Title: Candida albicans CDC42 Cell division control protein 42 homolog

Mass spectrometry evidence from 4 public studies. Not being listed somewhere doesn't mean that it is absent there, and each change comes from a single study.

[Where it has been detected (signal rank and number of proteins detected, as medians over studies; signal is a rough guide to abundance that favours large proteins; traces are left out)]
* cultured cells	#1200 of 3800 (2 studies, 1000 to 1400)
* bone marrow-derived macrophages (Mus musculus with Candida albicans)	#3200 of 9300 (1 study)

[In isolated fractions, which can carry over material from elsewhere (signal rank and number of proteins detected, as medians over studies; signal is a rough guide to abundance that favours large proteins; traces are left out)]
* cultured cells, mitochondria	#330 of 2000 (1 study)